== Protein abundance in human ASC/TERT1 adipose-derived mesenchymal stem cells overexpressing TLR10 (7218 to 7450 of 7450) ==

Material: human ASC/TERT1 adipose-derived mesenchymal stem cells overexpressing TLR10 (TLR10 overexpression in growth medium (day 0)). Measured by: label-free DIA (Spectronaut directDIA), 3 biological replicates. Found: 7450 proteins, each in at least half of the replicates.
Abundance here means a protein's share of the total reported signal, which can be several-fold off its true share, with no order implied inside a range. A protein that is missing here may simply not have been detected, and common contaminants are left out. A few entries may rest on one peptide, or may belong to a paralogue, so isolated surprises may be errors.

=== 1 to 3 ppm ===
• ABCA6 (ATP-binding cassette sub-family A member 6) [Q8N139]
• AGGF1 (Angiogenic factor with G patch and FHA domains 1) [Q8N302]
• ANKDD1A (Ankyrin repeat and death domain-containing protein 1A) [Q495B1]
• ARMC3 (Armadillo repeat-containing protein 3) [Q5W041]
• ATP2B3 (Plasma membrane calcium-transporting ATPase 3) [Q16720]
• ATXN1L (Ataxin-1-like) [P0C7T5]
• BANP (Protein BANP) [Q8N9N5]
• BLTP3A (Bridge-like lipid transfer protein family member 3A) [Q6BDS2]
• BRPF1 (Peregrin) [P55201]
• CADPS (Calcium-dependent secretion activator 1) [Q9ULU8]
• CASP9 (Caspase-9) [P55211]
• CCDC8 (Coiled-coil domain-containing protein 8) [Q9H0W5]
• CD70 (CD70 antigen) [P32970]
• CELSR2 (Cadherin EGF LAG seven-pass G-type receptor 2) [Q9HCU4]
• CEP112 (Centrosomal protein of 112 kDa) [Q8N8E3]
• CGRRF1 (Cell growth regulator with RING finger domain protein 1) [Q99675]
• CHAF1B (Chromatin assembly factor 1 subunit B) [Q13112]
• CHSY3 (Chondroitin sulfate synthase 3) [Q70JA7]
• CLN3 (Battenin) [Q13286]
• CNOT8 (CCR4-NOT transcription complex subunit 8) [Q9UFF9]
• CTDSP1 (Carboxy-terminal domain RNA polymerase II polypeptide A small phosphatase 1) [Q9GZU7]
• DALRD3 (DALR anticodon-binding domain-containing protein 3) [Q5D0E6]
• DCBLD2 (Discoidin, CUB and LCCL domain-containing protein 2) [Q96PD2]
• DLEC1 (Deleted in lung and esophageal cancer protein 1) [Q9Y238]
• FAM118A (Protein FAM118A) [Q9NWS6]
• FAM171A1 (Protein FAM171A1) [Q5VUB5]
• FHIP2B (FHF complex subunit HOOK-interacting protein 2B) [Q86V87]
• FRA10AC1 (Protein FRA10AC1) [Q70Z53]
• GDF9 (Growth/differentiation factor 9) [O60383]
• GIMAP2 (GTPase IMAP family member 2) [Q9UG22]
• GLI2 (Zinc finger protein GLI2) [P10070]
• GPATCH2 (G patch domain-containing protein 2) [Q9NW75]
• HAUS7 (HAUS augmin-like complex subunit 7) [Q99871]
• HIVEP3 (Transcription factor HIVEP3) [Q5T1R4]
• HSD17B2 (17-beta-hydroxysteroid dehydrogenase type 2) [P37059]
• ING4 (Inhibitor of growth protein 4) [Q9UNL4]
• ITPKA (Inositol-trisphosphate 3-kinase A) [P23677]
• KHDRBS3 (KH domain-containing, RNA-binding, signal transduction-associated protein 3) [O75525]
• KIF15 (Kinesin-like protein KIF15) [Q9NS87]
• KIF23 (Kinesin-like protein KIF23) [Q02241]
• KIF2C (Kinesin-like protein KIF2C) [Q99661]
• LRMDA (Leucine-rich melanocyte differentiation-associated protein) [Q9H2I8]
• LRP4 (Low-density lipoprotein receptor-related protein 4) [O75096]
• MGAT4B (Alpha-1,3-mannosyl-glycoprotein 4-beta-N-acetylglucosaminyltransferase B) [Q9UQ53]
• MT-ND2 (NADH-ubiquinone oxidoreductase chain 2) [P03891]
• MTSS1 (Protein MTSS 1) [O43312]
• MYO19 (Unconventional myosin-XIX) [Q96H55]
• NAV3 (Neuron navigator 3) [Q8IVL0]
• NEBL (Nebulette) [O76041]
• NINJ1 (Ninjurin-1) [Q92982]
• NLRP1 (NACHT, LRR and PYD domains-containing protein 1) [Q9C000]
• OFD1 (Centriole and centriolar satellite protein OFD1) [O75665]
• PAPOLG (Poly(A) polymerase gamma) [Q9BWT3]
• PEX7 (Peroxisomal targeting signal 2 receptor) [O00628]
• PGAP1 (GPI inositol-deacylase) [Q75T13]
• PNMA1 (Paraneoplastic antigen Ma1) [Q8ND90]
• PRR16 (Protein Largen) [Q569H4]
• PWWP3A (PWWP domain-containing DNA repair factor 3A) [Q2TAK8]
• RASIP1 (Ras-interacting protein 1) [Q5U651]
• RC3H2 (Roquin-2) [Q9HBD1]
• RFX4 (Transcription factor RFX4) [Q33E94]
• RUNX1T1 (Protein CBFA2T1) [Q06455]
• SAMD10 (Sterile alpha motif domain-containing protein 10) [Q9BYL1]
• SAMD4A (Protein Smaug homolog 1) [Q9UPU9]
• SCUBE3 (Signal peptide, CUB and EGF-like domain-containing protein 3) [Q8IX30]
• SELENOK (Selenoprotein K) [Q9Y6D0]
• SERINC3 (Serine incorporator 3) [Q13530]
• SHCBP1 (SHC SH2 domain-binding protein 1) [Q8NEM2]
• SLC66A2 (Solute carrier family 66 member 2) [Q8N2U9]
• SOS2 (Son of sevenless homolog 2) [Q07890]
• SPICE1 (Spindle and centriole-associated protein 1) [Q8N0Z3]
• STIMATE (Store-operated calcium entry regulator STIMATE) [Q86TL2]
• SUZ12 (Polycomb protein SUZ12) [Q15022]
• SZT2 (KICSTOR complex protein SZT2) [Q5T011]
• TANGO6 (Transport and Golgi organization protein 6 homolog) [Q9C0B7]
• TARBP1 (tRNA (guanosine(18)-2'-O)-methyltransferase TARBP1) [Q13395]
• TBC1D32 (Protein broad-minded) [Q96NH3]
• TBX3 (T-box transcription factor TBX3) [O15119]
• TLR1 (Toll-like receptor 1) [Q15399]
• TNC (Tenascin) [P24821]
• TOMM6 (Mitochondrial import receptor subunit TOM6 homolog) [Q96B49]
• TRIM34 (E3 ubiquitin-protein ligase TRIM34) [Q9BYJ4]
• TSKU (Tsukushi) [Q8WUA8]
• UIMC1 (BRCA1-A complex subunit RAP80) [Q96RL1]
• ULBP1 (UL16-binding protein 1) [Q9BZM6]
• USP33 (Ubiquitin carboxyl-terminal hydrolase 33) [Q8TEY7]
• VAV1 (Proto-oncogene vav) [P15498]
• VDR (Vitamin D3 receptor) [P11473]
• WDR90 (WD repeat-containing protein 90) [Q96KV7]
• XPR1 (Solute carrier family 53 member 1) [Q9UBH6]
• XYLB (Xylulose kinase) [O75191]
• YEATS4 (YEATS domain-containing protein 4) [O95619]
• ZBTB45/ZBTB20 (Zinc finger and BTB domain-containing protein 45) [Q96K62]
• ZC3H12C (Probable ribonuclease ZC3H12C) [Q9C0D7]
• ZCCHC7 (Zinc finger CCHC domain-containing protein 7) [Q8N3Z6]
• ZFAND3 (AN1-type zinc finger protein 3) [Q9H8U3]
• ZFY/ZFX (Zinc finger Y-chromosomal protein) [P08048]
• ZNF217 (Zinc finger protein 217) [O75362]
• ZNF358 (Zinc finger protein 358) [Q9NW07]
• ZNF668 (Zinc finger protein 668) [Q96K58]

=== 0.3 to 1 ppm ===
• ABLIM1 (Actin-binding LIM protein 1) [O14639]
• ADPRH (ADP-ribosylhydrolase ARH1) [P54922]
• AIG1 (Androgen-induced gene 1 protein) [Q9NVV5]
• AKIP1 (A-kinase-interacting protein 1) [Q9NQ31]
• ANK1 (Ankyrin-1) [P16157]
• BDP1 (Transcription factor TFIIIB component B'' homolog) [A6H8Y1]
• BMPR2 (Bone morphogenetic protein receptor type-2) [Q13873]
• C15orf40 (UPF0235 protein C15orf40) [Q8WUR7]
• C19orf47 (Uncharacterized protein C19orf47) [Q8N9M1]
• CAMTA2 (Calmodulin-binding transcription activator 2) [O94983]
• CASP2 (Caspase-2) [P42575]
• CBFA2T2 (Protein CBFA2T2) [O43439]
• CCDC32 (Coiled-coil domain-containing protein 32) [Q9BV29]
• CCDC85C (Coiled-coil domain-containing protein 85C) [A6NKD9]
• CD34 (Hematopoietic progenitor cell antigen CD34) [P28906]
• CELA1 (Chymotrypsin-like elastase family member 1) [Q9UNI1]
• CEND1 (Cell cycle exit and neuronal differentiation protein 1) [Q8N111]
• CHD9 (Chromodomain-helicase-DNA-binding protein 9) [Q3L8U1]
• CHRNA1 (Acetylcholine receptor subunit alpha) [P02708]
• CILP (Cartilage intermediate layer protein 1) [O75339]
• CKAP2 (Cytoskeleton-associated protein 2) [Q8WWK9]
• CLIP4 (CAP-Gly domain-containing linker protein 4) [Q8N3C7]
• CMIP (C-Maf-inducing protein) [Q8IY22]
• CNNM2 (Metal transporter CNNM2) [Q9H8M5]
• COL11A1 (Collagen alpha-1(XI) chain) [P12107]
• COQ8B (Atypical kinase COQ8B, mitochondrial) [Q96D53]
• CRCP (DNA-directed RNA polymerase III subunit RPC9) [O75575]
• CYP2A7 (Cytochrome P450 2A7) [P20853]
• DEPTOR (DEP domain-containing mTOR-interacting protein) [Q8TB45]
• DHX40 (Probable ATP-dependent RNA helicase DHX40) [Q8IX18]
• DNAL1 (Dynein axonemal light chain 1) [Q4LDG9]
• DNTT (DNA nucleotidylexotransferase) [P04053]
• DSEL (Dermatan-sulfate epimerase-like protein) [Q8IZU8]
• EDRF1 (Erythroid differentiation-related factor 1) [Q3B7T1]
• EGR2/EGR1/EGR3 (E3 SUMO-protein ligase EGR2) [P11161]
• FAAP20 (Fanconi anemia core complex-associated protein 20) [Q6NZ36]
• FASTKD1 (FAST kinase domain-containing protein 1, mitochondrial) [Q53R41]
• GAS2L1 (GAS2-like protein 1) [Q99501]
• GGT7 (Glutathione hydrolase 7) [Q9UJ14]
• GINS4 (DNA replication complex GINS protein SLD5) [Q9BRT9]
• GJA5 (Gap junction alpha-5 protein) [P36382]
• GMEB1 (Glucocorticoid modulatory element-binding protein 1) [Q9Y692]
• GNG2 (Guanine nucleotide-binding protein G(I)/G(S)/G(O) subunit gamma-2) [P59768]
• GTF3A (Transcription factor IIIA) [Q92664]
• HAUS2 (HAUS augmin-like complex subunit 2) [Q9NVX0]
• HILPDA (Hypoxia-inducible lipid droplet-associated protein) [Q9Y5L2]
• HMGXB4 (HMG domain-containing protein 4) [Q9UGU5]
• INHBA (Inhibin beta A chain) [P08476]
• IP6K1 (Inositol hexakisphosphate kinase 1) [Q92551]
• JAK2 (Tyrosine-protein kinase JAK2) [O60674]
• KATNAL1 (Katanin p60 ATPase-containing subunit A-like 1) [Q9BW62]
• KIF4A (Chromosome-associated kinesin KIF4A) [O95239]
• KIZ (Centrosomal protein kizuna) [Q2M2Z5]
• KPTN (KICSTOR complex protein kaptin) [Q9Y664]
• LDHAL6A (L-lactate dehydrogenase A-like 6A) [Q6ZMR3]
• LEPROT (Leptin receptor gene-related protein) [O15243]
• LFNG/RFNG (Beta-1,3-N-acetylglucosaminyltransferase lunatic fringe) [Q8NES3]
• LINC00523 (Putative uncharacterized protein encoded by LINC00523) [Q86TU6]
• MED28 (Mediator of RNA polymerase II transcription subunit 28) [Q9H204]
• MFAP5 (Microfibrillar-associated protein 5) [Q13361]
• MICA (MHC class I polypeptide-related sequence A) [Q29983]
• MTUS1 (Microtubule-associated tumor suppressor 1) [Q9ULD2]
• MYO1G (Unconventional myosin-Ig) [B0I1T2]
• MYO3A (Myosin-IIIa) [Q8NEV4]
• N4BP2 (NEDD4-binding protein 2) [Q86UW6]
• NAPB (Beta-soluble NSF attachment protein) [Q9H115]
• NAV2 (Neuron navigator 2) [Q8IVL1]
• NCBP2AS2 (Protein NCBP2AS2) [Q69YL0]
• NLRP10 (NACHT, LRR and PYD domains-containing protein 10) [Q86W26]
• ODAD2 (Outer dynein arm-docking complex subunit 2) [Q5T2S8]
• ORC2 (Origin recognition complex subunit 2) [Q13416]
• PALB2 (Partner and localizer of BRCA2) [Q86YC2]
• PHF10 (PHD finger protein 10) [Q8WUB8]
• PIGQ (Phosphatidylinositol N-acetylglucosaminyltransferase subunit Q) [Q9BRB3]
• PKHD1 (Fibrocystin) [P08F94]
• PKIA (cAMP-dependent protein kinase inhibitor alpha) [P61925]
• PLA2G4B (Cytosolic phospholipase A2 beta) [P0C869]
• PRKG2 (cGMP-dependent protein kinase 2) [Q13237]
• PYGO1 (Pygopus homolog 1) [Q9Y3Y4]
• R3HCC1L (Coiled-coil domain-containing protein R3HCC1L) [Q7Z5L2]
• RASSF10 (Ras association domain-containing protein 10) [A6NK89]
• RFK (Riboflavin kinase) [Q969G6]
• RRP36 (Ribosomal RNA processing protein 36 homolog) [Q96EU6]
• SH3BP5 (SH3 domain-binding protein 5) [O60239]
• SIPA1L3 (Signal-induced proliferation-associated 1-like protein 3) [O60292]
• SLC12A6 (Solute carrier family 12 member 6) [Q9UHW9]
• SLC25A23 (Mitochondrial adenyl nucleotide antiporter SLC25A23) [Q9BV35]
• SLC26A6 (Solute carrier family 26 member 6) [Q9BXS9]
• SLC6A15 (Sodium-dependent neutral amino acid transporter B(0)AT2) [Q9H2J7]
• SPSB3 (SPRY domain-containing SOCS box protein 3) [Q6PJ21]
• SS18L1 (Calcium-responsive transactivator) [O75177]
• ST14 (Suppressor of tumorigenicity 14 protein) [Q9Y5Y6]
• SULT1A3/SULT1A4 (Sulfotransferase 1A3) [P0DMM9]
• SYN3 (Synapsin-3) [O14994]
• TBC1D16 (TBC1 domain family member 16) [Q8TBP0]
• TRPM7 (Transient receptor potential cation channel subfamily M member 7) [Q96QT4]
• TTC3 (E3 ubiquitin-protein ligase TTC3) [P53804]
• TTLL5 (Tubulin polyglutamylase TTLL5) [Q6EMB2]
• TUBGCP5 (Gamma-tubulin complex component 5) [Q96RT8]
• TULP3 (Tubby-related protein 3) [O75386]
• USP6NL (USP6 N-terminal-like protein) [Q92738]
• VHL (von Hippel-Lindau disease tumor suppressor) [P40337]
• ZFAND5 (AN1-type zinc finger protein 5) [O76080]
• ZNF677/ZNF624 (Zinc finger protein 677) [Q86XU0]

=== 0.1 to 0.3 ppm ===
• CFAP418 (Cilia- and flagella-associated protein 418) [Q96NL8]
• CPXM2 (Inactive carboxypeptidase-like protein X2) [Q8N436]
• DDX3Y (ATP-dependent RNA helicase DDX3Y) [O15523]
• F11R (Junctional adhesion molecule A) [Q9Y624]
• GDPGP1 (GDP-D-glucose phosphorylase 1) [Q6ZNW5]
• GHRH (Somatoliberin) [P01286]
• GPR176 (G-protein coupled receptor 176) [Q14439]
• LRP6 (Low-density lipoprotein receptor-related protein 6) [O75581]
• MLX (Max-like protein X) [Q9UH92]
• NAPEPLD (N-acyl-phosphatidylethanolamine-hydrolyzing phospholipase D) [Q6IQ20]
• PKP4 (Plakophilin-4) [Q99569]
• PLCD3 (1-phosphatidylinositol 4,5-bisphosphate phosphodiesterase delta-3) [Q8N3E9]
• POF1B (Protein POF1B) [Q8WVV4]
• TNFRSF10A (Tumor necrosis factor receptor superfamily member 10A) [O00220]
• UBE2E2 (Ubiquitin-conjugating enzyme E2 E2) [Q96LR5]
• ZDHHC7 (Palmitoyltransferase ZDHHC7) [Q9NXF8]
• ZNF521 (Zinc finger protein 521) [Q96K83]
• ZNF845 (Zinc finger protein 845) [Q96IR2]

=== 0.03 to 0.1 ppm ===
• LY75/CD302 (Lymphocyte antigen 75) [O60449]
• ZNF740 (Zinc finger protein 740) [Q8NDX6]

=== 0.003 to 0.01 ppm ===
• EFNA1 (Ephrin-A1) [P20827]
• TRIM16L (Tripartite motif-containing protein 16-like protein) [Q309B1]

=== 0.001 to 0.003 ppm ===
• ARHGAP20 (Rho GTPase-activating protein 20) [Q9P2F6]
• CITED2 (Cbp/p300-interacting transactivator 2) [Q99967]
• NXPE2 (NXPE family member 2) [Q96DL1]
• POLH (DNA polymerase eta) [Q9Y253]

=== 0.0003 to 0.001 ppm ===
• CD164 (Sialomucin core protein 24) [Q04900]
• ERVK-7/ERVK-8 (Endogenous retrovirus group K member 7 Env polyprotein) [P61567]
• NGFR (Tumor necrosis factor receptor superfamily member 16) [P08138]